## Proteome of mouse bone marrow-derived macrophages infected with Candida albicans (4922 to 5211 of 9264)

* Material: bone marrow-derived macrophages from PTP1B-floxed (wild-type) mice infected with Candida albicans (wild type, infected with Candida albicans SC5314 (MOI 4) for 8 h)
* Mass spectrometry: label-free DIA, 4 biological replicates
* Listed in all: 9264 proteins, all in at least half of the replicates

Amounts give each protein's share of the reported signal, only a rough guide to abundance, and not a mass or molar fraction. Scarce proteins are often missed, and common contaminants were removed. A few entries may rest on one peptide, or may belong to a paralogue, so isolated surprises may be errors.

gene_name	name	organism	share (ppm)	seen_in
Krtcap2	Dolichyl-diphosphooligosaccharide--protein glycosyltransferase subunit KCP2	Mus musculus	8.9	4/4
orf19.8577	Uncharacterized protein	Candida albicans	8.8	4/4
orf19.13793	Mitochondrial pyruvate carrier	Candida albicans	8.8	4/4
PAN6	Pantoate--beta-alanine ligase	Candida albicans	8.8	4/4
RPF2	Ribosome production factor 2 homolog	Candida albicans	8.8	4/4
HTZ1	Histone H2A.Z	Candida albicans	8.8	4/4
Ciao2a	Cytosolic iron-sulfur assembly component 2A	Mus musculus	8.8	4/4
Ndufb7	NADH dehydrogenase [ubiquinone] 1 beta subcomplex subunit 7	Mus musculus	8.8	4/4
Wdhd1	WD repeat and HMG-box DNA-binding protein 1	Mus musculus	8.8	4/4
Eno3	Beta-enolase	Mus musculus	8.8	4/4
STE23	Metalloendopeptidase	Candida albicans	8.8	4/4
Tor1a	Torsin-1A	Mus musculus	8.8	4/4
Iscu	Iron-sulfur cluster assembly enzyme ISCU	Mus musculus	8.8	4/4
FYV4	Small ribosomal subunit protein mS41	Candida albicans	8.8	4/4
CAALFM_C406730CA	Imp2'p	Candida albicans	8.8	4/4
MIA40	Mitochondrial intermembrane space import and assembly protein 40	Candida albicans	8.8	4/4
Ano10	Anoctamin-10	Mus musculus	8.8	4/4
CSI2	Csi2p	Candida albicans	8.8	4/4
Bola1	BolA-like protein 1	Mus musculus	8.8	4/4
Mitf	Microphthalmia-associated transcription factor	Mus musculus	8.8	4/4
Mthfs	5-formyltetrahydrofolate cyclo-ligase	Mus musculus	8.8	4/4
Rmc1	Regulator of MON1-CCZ1 complex	Mus musculus	8.8	4/4
Creld1	Protein disulfide isomerase Creld1	Mus musculus	8.8	4/4
CHS4	Chs4p	Candida albicans	8.7	4/4
Trim56	E3 ubiquitin-protein ligase TRIM56	Mus musculus	8.7	4/4
MUQ1	ethanolamine-phosphate cytidylyltransferase	Candida albicans	8.7	4/4
Sltm	SAFB-like transcription modulator	Mus musculus	8.7	4/4
Msrb2	Methionine-R-sulfoxide reductase B2, mitochondrial	Mus musculus	8.7	4/4
Yipf5	Protein YIPF5	Mus musculus	8.7	4/4
RPB4	DNA-directed RNA polymerase II subunit	Candida albicans	8.7	4/4
orf19.9974	Putative mitochondrial 37S ribosomal protein MRPS12	Candida albicans	8.7	4/4
orf19.14040	Eukaryotic translation initiation factor 3 subunit H	Candida albicans	8.7	4/4
Slc44a2	Choline transporter-like protein 2	Mus musculus	8.7	4/4
ROM2	Rho family guanine nucleotide exchange factor	Candida albicans	8.7	4/4
orf19.9333	Autophagy-related protein 33	Candida albicans	8.7	4/4
Pak1	Serine/threonine-protein kinase PAK 1	Mus musculus	8.7	4/4
RAD51	DNA repair protein RAD51 homolog	Candida albicans	8.7	4/4
Gab2	GRB2-associated-binding protein 2	Mus musculus	8.7	4/4
Pde6d	Retinal rod rhodopsin-sensitive cGMP 3',5'-cyclic phosphodiesterase subunit delta	Mus musculus	8.7	4/4
FAA21	Medium-chain fatty acid-CoA ligase	Candida albicans	8.7	4/4
Rars2	Probable arginine--tRNA ligase, mitochondrial	Mus musculus	8.7	4/4
Junb	Transcription factor JunB	Mus musculus	8.7	4/4
DCW1	Mannan endo-1,6-alpha-mannosidase DCW1	Candida albicans	8.7	4/4
Smpdl3b	Acid sphingomyelinase-like phosphodiesterase 3b	Mus musculus	8.7	4/4
orf19.12424	FAR1 domain-containing protein	Candida albicans	8.7	4/4
Slc38a10	Solute carrier family 38 member 10	Mus musculus	8.7	4/4
SEC22	Protein transport protein SEC22	Candida albicans	8.6	4/4
Nelfcd	Negative elongation factor D	Mus musculus	8.6	4/4
NUP159	FG-nucleoporin	Candida albicans	8.6	4/4
orf19.7304	Uncharacterized protein	Candida albicans	8.6	4/4
orf19.12268	DUF221-domain-containing protein	Candida albicans	8.6	4/4
Bcl2l13	Bcl-2-like protein 13	Mus musculus	8.6	4/4
orf19.12702	Meiotically up-regulated gene 70 protein	Candida albicans	8.6	4/4
Sbf1	Myotubularin-related protein 5	Mus musculus	8.6	4/4
Cfdp1	Craniofacial development protein 1	Mus musculus	8.6	4/4
Tspan14	Tetraspanin-14	Mus musculus	8.6	4/4
Anapc4	Anaphase-promoting complex subunit 4	Mus musculus	8.6	4/4
MNT2	Glycolipid 2-alpha-mannosyltransferase 2	Candida albicans	8.6	4/4
Ube2v2	Ubiquitin-conjugating enzyme E2 variant 2	Mus musculus	8.6	4/4
Hvcn1	Voltage-gated hydrogen channel 1	Mus musculus	8.6	4/4
Eif2d	Eukaryotic translation initiation factor 2D	Mus musculus	8.6	4/4
Scarf1	Scavenger receptor class F member 1	Mus musculus	8.6	4/4
BEM1	Phosphatidylinositol-3-phosphate-binding protein	Candida albicans	8.6	4/4
Cryz	Quinone oxidoreductase	Mus musculus	8.6	4/4
Baz1a	Bromodomain adjacent to zinc finger domain protein 1A	Mus musculus	8.6	4/4
Inpp5f	Phosphatidylinositide phosphatase SAC2	Mus musculus	8.6	4/4
Fbxo22	F-box only protein 22	Mus musculus	8.5	4/4
Pcid2	PCI domain-containing protein 2	Mus musculus	8.5	4/4
Rhot2	Mitochondrial Rho GTPase 2	Mus musculus	8.5	4/4
Polr2g	DNA-directed RNA polymerase II subunit RPB7	Mus musculus	8.5	4/4
RBF1	Transcription factor RBF1	Candida albicans	8.5	4/4
Flvcr1	Choline/ethanolamine transporter FLVCR1	Mus musculus	8.5	4/4
orf19.4952.1	peptidylprolyl isomerase	Candida albicans	8.5	4/4
Plxnd1	Plexin-D1	Mus musculus	8.5	4/4
Rab37	Ras-related protein Rab-37	Mus musculus	8.5	2/4
Ppp2r5e	Serine/threonine-protein phosphatase 2A 56 kDa regulatory subunit epsilon isoform	Mus musculus	8.5	4/4
Eif1ax	Eukaryotic translation initiation factor 1A, X-chromosomal	Mus musculus	8.5	4/4
Rfc1	Replication factor C subunit 1	Mus musculus	8.5	4/4
MSH2	Mismatch repair ATPase	Candida albicans	8.5	4/4
Thbs1	Thrombospondin-1	Mus musculus	8.5	4/4
Slc29a3	Equilibrative nucleoside transporter 3	Mus musculus	8.5	4/4
orf19.10844	mRNA-binding protein	Candida albicans	8.5	4/4
Cwc27	Spliceosome-associated protein CWC27 homolog	Mus musculus	8.5	4/4
Fer	Tyrosine-protein kinase Fer	Mus musculus	8.5	4/4
Nubpl	Iron-sulfur cluster transfer protein NUBPL	Mus musculus	8.5	4/4
ATG27	Autophagy-related protein 27	Candida albicans	8.4	4/4
Kcmf1	E3 ubiquitin-protein ligase KCMF1	Mus musculus	8.4	4/4
SEC1	Sec1p	Candida albicans	8.4	4/4
Tax1bp1	Tax1-binding protein 1 homolog	Mus musculus	8.4	4/4
Wdr33	pre-mRNA 3' end processing protein WDR33	Mus musculus	8.4	4/4
Akt2	RAC-beta serine/threonine-protein kinase	Mus musculus	8.4	4/4
Gbp3	Guanylate-binding protein 3	Mus musculus	8.4	4/4
Mmgt1	ER membrane protein complex subunit 5	Mus musculus	8.4	4/4
Fbxo6	F-box only protein 6	Mus musculus	8.4	4/4
orf19.446.1	NADH dehydrogenase [ubiquinone] 1 beta subcomplex subunit 7	Candida albicans	8.4	4/4
Tmem168	Transmembrane protein 168	Mus musculus	8.4	4/4
orf19.10338	FG-nucleoporin	Candida albicans	8.4	4/4
SAP9	Secreted aspartic protease 9	Candida albicans	8.4	4/4
Ptges2	Prostaglandin E synthase 2	Mus musculus	8.4	4/4
Cggbp1	CGG triplet repeat-binding protein 1	Mus musculus	8.4	4/4
orf19.11259	NLE domain-containing protein	Candida albicans	8.4	4/4
Pex11b	Peroxisomal membrane protein 11B	Mus musculus	8.4	4/4
Eloa	Elongin-A	Mus musculus	8.3	4/4
orf19.9473	Abhydrolase_3 domain-containing protein	Candida albicans	8.3	4/4
PEX7	Peroxin-7	Candida albicans	8.3	4/4
Sumf1	Formylglycine-generating enzyme	Mus musculus	8.3	4/4
Igsf6	Immunoglobulin superfamily member 6	Mus musculus	8.3	4/4
Dnajc1	DnaJ homolog subfamily C member 1	Mus musculus	8.3	4/4
orf19.13551	MICOS complex subunit MIC12	Candida albicans	8.3	4/4
SPC3	Signal peptidase subunit 3	Candida albicans	8.3	4/4
Mtmr3	Phosphatidylinositol-3,5-bisphosphate 3-phosphatase MTMR3	Mus musculus	8.3	4/4
Mtpap	Poly(A) RNA polymerase, mitochondrial	Mus musculus	8.3	4/4
Serpinf1	Pigment epithelium-derived factor	Mus musculus	8.3	4/4
Rida	2-iminobutanoate/2-iminopropanoate deaminase	Mus musculus	8.3	4/4
orf19.8108	Ribosome-recycling factor, mitochondrial	Candida albicans	8.3	4/4
Apobec3	DNA dC->dU-editing enzyme APOBEC-3	Mus musculus	8.3	4/4
Ascc2	Activating signal cointegrator 1 complex subunit 2	Mus musculus	8.3	4/4
orf19.13781	Fructose-2,6-bisphosphatase	Candida albicans	8.3	4/4
Ccdc25	Coiled-coil domain-containing protein 25	Mus musculus	8.3	4/4
PEX14	Peroxisomal membrane protein PEX14	Candida albicans	8.3	4/4
IRC22-2	Increased recombination centers protein 22-2	Candida albicans	8.3	4/4
orf19.9168	Uncharacterized protein	Candida albicans	8.3	3/4
Utp20	Small subunit processome component 20 homolog	Mus musculus	8.3	4/4
Pggt1b	Geranylgeranyl transferase type-1 subunit beta	Mus musculus	8.3	4/4
Clybl	Citramalyl-CoA lyase, mitochondrial	Mus musculus	8.3	4/4
RPS27A	40S ribosomal protein S27	Candida albicans	8.2	4/4
NIF3	Nif3p	Candida albicans	8.2	4/4
Mrps23	Small ribosomal subunit protein mS23	Mus musculus	8.2	4/4
LSM6	U4/U6-U5 snRNP complex subunit	Candida albicans	8.2	4/4
Ankrd17	Ankyrin repeat domain-containing protein 17	Mus musculus	8.2	4/4
RRS1	Ribosome biogenesis regulatory protein	Candida albicans	8.2	4/4
Nosip	Nitric oxide synthase-interacting protein	Mus musculus	8.2	4/4
Lcmt1	A0A0U1Leucine carboxyl methyltransferase 1	Mus musculus	8.2	4/4
KIS1	Kis1p	Candida albicans	8.2	4/4
Decr2	Peroxisomal 2,4-dienoyl-CoA reductase [(3E)-enoyl-CoA-producing]	Mus musculus	8.2	4/4
Slirp	SRA stem-loop-interacting RNA-binding protein, mitochondrial	Mus musculus	8.2	4/4
Gnpat	Dihydroxyacetone phosphate acyltransferase	Mus musculus	8.2	4/4
orf19.12694	Exosome catalytic subunit	Candida albicans	8.2	4/4
Trmt112	Multifunctional methyltransferase subunit TRM112-like protein	Mus musculus	8.2	4/4
Dut	Deoxyuridine 5'-triphosphate nucleotidohydrolase	Mus musculus	8.2	4/4
Pf4	Platelet factor 4	Mus musculus	8.2	4/4
Rbm7	RNA-binding protein 7	Mus musculus	8.2	4/4
Chuk	Inhibitor of nuclear factor kappa-B kinase subunit alpha	Mus musculus	8.2	4/4
Rbck1	RanBP-type and C3HC4-type zinc finger-containing protein 1	Mus musculus	8.2	4/4
Rcsd1	CapZ-interacting protein	Mus musculus	8.2	4/4
CSH3	Csh3p	Candida albicans	8.2	4/4
Pter	N-acetyltaurine hydrolase	Mus musculus	8.2	4/4
orf19.13663	Signal recognition particle receptor subunit beta	Candida albicans	8.2	4/4
Keap1	Kelch-like ECH-associated protein 1	Mus musculus	8.2	4/4
Slc9a6	Sodium/hydrogen exchanger 6	Mus musculus	8.1	4/4
Vkorc1	Vitamin K epoxide reductase complex subunit 1	Mus musculus	8.1	4/4
Tprkb	EKC/KEOPS complex subunit Tprkb	Mus musculus	8.1	4/4
Micu1	Calcium uptake protein 1, mitochondrial	Mus musculus	8.1	4/4
Rwdd1	RWD domain-containing protein 1	Mus musculus	8.1	4/4
Rbm22	Pre-mRNA-splicing factor RBM22	Mus musculus	8.1	4/4
Emg1	Ribosomal RNA small subunit methyltransferase NEP1	Mus musculus	8.1	4/4
App	Amyloid-beta precursor protein	Mus musculus	8.1	4/4
TVP18	Golgi apparatus membrane protein TVP18	Candida albicans	8.1	4/4
Uvrag	UV radiation resistance-associated protein	Mus musculus	8.1	4/4
Ahctf1	Protein ELYS	Mus musculus	8.1	4/4
KRE9	Kre9p	Candida albicans	8.1	4/4
Pcbd2	Pterin-4-alpha-carbinolamine dehydratase 2	Mus musculus	8.1	4/4
Klhdc4	Kelch domain-containing protein 4	Mus musculus	8.1	4/4
SEC12	Guanine nucleotide-exchange factor SEC12	Candida albicans	8.1	4/4
VIP1	Inositol hexakisphosphate and diphosphoinositol-pentakisphosphate kinase	Candida albicans	8.1	4/4
HSE1	Class E vacuolar protein-sorting machinery protein HSE1	Candida albicans	8.1	4/4
Postn	Periostin	Mus musculus	8.1	4/4
Emc6	ER membrane protein complex subunit 6	Mus musculus	8.1	4/4
orf19.13410	RRM domain-containing protein	Candida albicans	8.1	4/4
Acsf2	Medium-chain acyl-CoA ligase ACSF2, mitochondrial	Mus musculus	8.1	4/4
Fam98a	Protein FAM98A	Mus musculus	8.1	4/4
orf19.7488	SnoRNA-binding rRNA-processing protein	Candida albicans	8.1	4/4
Bccip	BRCA2 and CDKN1A-interacting protein	Mus musculus	8.1	4/4
Hacd2	Very-long-chain (3R)-3-hydroxyacyl-CoA dehydratase 2	Mus musculus	8.1	4/4
orf19.8384	Protein kinase domain-containing protein	Candida albicans	8.1	4/4
Trim32	E3 ubiquitin-protein ligase TRIM32	Mus musculus	8.1	4/4
Adnp	Activity-dependent neuroprotector homeobox protein	Mus musculus	8.1	4/4
CDC73	Cdc73p	Candida albicans	8.1	4/4
orf19.9747	Cytochrome B pre-mRNA-processing protein 6	Candida albicans	8.1	4/4
Mrpl4	Large ribosomal subunit protein uL4m	Mus musculus	8.1	4/4
MHP1	Mhp1p	Candida albicans	8.1	4/4
UGA11	4-aminobutyrate aminotransferase	Candida albicans	8	4/4
ECI1	Dodecenoyl-CoA isomerase	Candida albicans	8	4/4
COX15	Cox15p	Candida albicans	8	4/4
Dap	Death-associated protein 1	Mus musculus	8	4/4
Txn2	Thioredoxin, mitochondrial	Mus musculus	8	4/4
Kif16b	Kinesin-like protein KIF16B	Mus musculus	8	4/4
Gigyf1	GRB10-interacting GYF protein 1	Mus musculus	8	4/4
MNN12	Putative alpha-1,3-mannosyltransferase MNN12	Candida albicans	8	4/4
Strbp	Spermatid perinuclear RNA-binding protein	Mus musculus	8	4/4
SIT4	Serine/threonine-protein phosphatase SIT4	Candida albicans	8	4/4
Ppil2	RING-type E3 ubiquitin-protein ligase PPIL2	Mus musculus	8	4/4
NAG1	Glucosamine-6-phosphate isomerase	Candida albicans	8	4/4
Tut7	Terminal uridylyltransferase 7	Mus musculus	8	4/4
Slc26a11	Sodium-independent sulfate anion transporter	Mus musculus	8	4/4
Slc12a6	Solute carrier family 12 member 6	Mus musculus	8	4/4
MRI1	Methylthioribose-1-phosphate isomerase	Candida albicans	8	4/4
orf19.8830	Eisosome protein SEG1	Candida albicans	8	4/4
Rbbp5	Retinoblastoma-binding protein 5	Mus musculus	8	4/4
Rbm28	RNA-binding protein 28	Mus musculus	8	4/4
orf19.11402	Protein disulfide isomerase	Candida albicans	8	4/4
Ddah2	Putative hydrolase DDAH2	Mus musculus	8	4/4
Ddx41	Probable ATP-dependent RNA helicase DDX41	Mus musculus	8	4/4
Ppig	Peptidyl-prolyl cis-trans isomerase G	Mus musculus	7.9	4/4
Rai14	Ankycorbin	Mus musculus	7.9	4/4
Srd5a3	Polyprenal reductase	Mus musculus	7.9	4/4
Mrps15	Small ribosomal subunit protein uS15m	Mus musculus	7.9	4/4
Zfyve1	Zinc finger FYVE domain-containing protein 1	Mus musculus	7.9	4/4
Cdc16	Cell division cycle protein 16 homolog	Mus musculus	7.9	4/4
Ntan1	Protein N-terminal asparagine amidohydrolase	Mus musculus	7.9	4/4
TPK2	cAMP-dependent protein kinase catalytic subunit	Candida albicans	7.9	4/4
CAALFM_CR00690CA	Glucosidase 2 subunit beta	Candida albicans	7.9	4/4
orf19.7404	L-serine/L-threonine ammonia-lyase	Candida albicans	7.9	4/4
orf19.13257	Ribosomal RNA-processing protein 7	Candida albicans	7.9	4/4
Cntrl	Centriolin	Mus musculus	7.9	4/4
Rnf126	E3 ubiquitin-protein ligase RNF126	Mus musculus	7.9	4/4
CWH43	Cwh43p	Candida albicans	7.9	4/4
Dhodh	Dihydroorotate dehydrogenase (quinone), mitochondrial	Mus musculus	7.9	4/4
Tab1	TGF-beta-activated kinase 1 and MAP3K7-binding protein 1	Mus musculus	7.9	4/4
orf19.8939	TUG ubiquitin-like domain-containing protein	Candida albicans	7.8	4/4
Cwc15	Spliceosome-associated protein CWC15 homolog	Mus musculus	7.8	4/4
Tbc1d2	TBC1 domain family member 2A	Mus musculus	7.8	4/4
Tmt1a	A0A2R8Methyltransferase like 7A1	Mus musculus	7.8	4/4
Scaf8	SR-related and CTD-associated factor 8	Mus musculus	7.8	4/4
Armh3	Armadillo-like helical domain-containing protein 3	Mus musculus	7.8	4/4
Arih2	E3 ubiquitin-protein ligase ARIH2	Mus musculus	7.8	4/4
Irgm2	Immunity-related GTPase family M protein 2	Mus musculus	7.8	4/4
orf19.10225	Protein GLC8	Candida albicans	7.8	4/4
Fkbp5	Peptidyl-prolyl cis-trans isomerase FKBP5	Mus musculus	7.8	4/4
Rnf20	E3 ubiquitin-protein ligase BRE1A	Mus musculus	7.8	4/4
DIP2	SnoRNA-binding rRNA-processing protein	Candida albicans	7.8	4/4
Gosr2	Golgi SNAP receptor complex member 2	Mus musculus	7.8	4/4
Plscr3	Phospholipid scramblase 3	Mus musculus	7.8	4/4
Mfsd5	Molybdate-anion transporter	Mus musculus	7.8	4/4
Gmpr	GMP reductase 1	Mus musculus	7.8	4/4
TIM13	Mitochondrial import inner membrane translocase subunit TIM13	Candida albicans	7.8	4/4
Tmem9b	Transmembrane protein 9B	Mus musculus	7.8	4/4
Plekhm1	Pleckstrin homology domain-containing family M member 1	Mus musculus	7.8	4/4
Rpf2	Ribosome production factor 2 homolog	Mus musculus	7.8	4/4
Maea	E3 ubiquitin-protein transferase MAEA	Mus musculus	7.8	4/4
Tm6sf1	Transmembrane 6 superfamily member 1	Mus musculus	7.8	4/4
orf19.8333	Rab family GTPase	Candida albicans	7.8	4/4
UTP15	SnoRNA-binding rRNA-processing protein	Candida albicans	7.8	4/4
orf19.12781	Methylenetetrahydrofolate reductase (NAD(P)H)	Candida albicans	7.8	4/4
SNQ2	ATP-binding cassette transporter	Candida albicans	7.7	4/4
orf19.9726	EF-hand domain-containing protein	Candida albicans	7.7	4/4
orf19.7077	Putative ferric-chelate reductase	Candida albicans	7.7	4/4
Szrd1	SUZ RNA-binding domain-containing	Mus musculus	7.7	4/4
Ptdss1	Phosphatidylserine synthase 1	Mus musculus	7.7	4/4
orf19.11401	F-box domain-containing protein	Candida albicans	7.7	4/4
Oasl1	2'-5'-oligoadenylate synthase-like protein 1	Mus musculus	7.7	4/4
TRM82	tRNA (guanine-N(7)-)-methyltransferase non-catalytic subunit TRM82	Candida albicans	7.7	4/4
Slc9a9	Sodium/hydrogen exchanger 9	Mus musculus	7.7	4/4
SUR2	Sphingosine hydroxylase	Candida albicans	7.7	4/4
orf19.13712	Ribosome biosynthesis protein	Candida albicans	7.7	4/4
Slamf7	SLAM family member 7	Mus musculus	7.7	4/4
ENA2	Na(+)-exporting P-type ATPase	Candida albicans	7.7	4/4
Ap5b1	AP-5 complex subunit beta-1	Mus musculus	7.7	4/4
Q8C5K5	Uncharacterized protein CXorf38 homolog	Mus musculus	7.7	4/4
orf19.13907	Uncharacterized protein	Candida albicans	7.7	4/4
Oas2	2'-5'-oligoadenylate synthase 2	Mus musculus	7.7	4/4
Wtap	Pre-mRNA-splicing regulator WTAP	Mus musculus	7.7	4/4
SLA1	Actin cytoskeleton-regulatory complex protein SLA1	Candida albicans	7.7	4/4
Abhd17b	Alpha/beta hydrolase domain-containing protein 17B	Mus musculus	7.7	4/4
Cwf19l1	CWF19-like protein 1	Mus musculus	7.7	4/4
Entpd5	Ectonucleoside triphosphate diphosphohydrolase 5	Mus musculus	7.7	4/4
Nup35	Nucleoporin NUP35	Mus musculus	7.7	4/4
SNF7	Vacuolar-sorting protein SNF7	Candida albicans	7.6	4/4
Mtmr14	Phosphatidylinositol-3,5-bisphosphate 3-phosphatase MTMR14	Mus musculus	7.6	4/4
orf19.12507	FG-nucleoporin	Candida albicans	7.6	4/4
Amot	Angiomotin	Mus musculus	7.6	3/4
BUB3	Bub3p	Candida albicans	7.6	4/4
DBP10	ATP-dependent RNA helicase DBP10	Candida albicans	7.6	4/4
Dnttip1	Deoxynucleotidyltransferase terminal-interacting protein 1	Mus musculus	7.6	4/4
Exosc3	Exosome complex component RRP40	Mus musculus	7.6	4/4
Ttc7a	Tetratricopeptide repeat protein 7A	Mus musculus	7.6	4/4
orf19.11439	GTP cyclohydrolase 1	Candida albicans	7.6	4/4
Stau1	Double-stranded RNA-binding protein Staufen homolog 1	Mus musculus	7.6	4/4
Ncor2	Nuclear receptor corepressor 2	Mus musculus	7.6	4/4
orf19.10483	Carboxymethylenebutenolidase	Candida albicans	7.6	4/4
Ubr5	E3 ubiquitin-protein ligase UBR5	Mus musculus	7.6	4/4
Bnip2	BCL2/adenovirus E1B 19 kDa protein-interacting protein 2	Mus musculus	7.6	4/4
orf19.7069	N-terminal protein methyltransferase	Candida albicans	7.6	4/4
Pold2	DNA polymerase delta subunit 2	Mus musculus	7.6	4/4
SIL1	Nucleotide exchange factor SIL1	Candida albicans	7.6	4/4
Fez2	Fasciculation and elongation protein zeta-2	Mus musculus	7.6	4/4
Eif4a2	Eukaryotic initiation factor 4A-II	Mus musculus	7.6	4/4
Atrx	Transcriptional regulator ATRX	Mus musculus	7.6	4/4
QCR10	Cytochrome b-c1 complex subunit 10, mitochondrial	Candida albicans	7.6	4/4
Rrs1	Ribosome biogenesis regulatory protein homolog	Mus musculus	7.6	4/4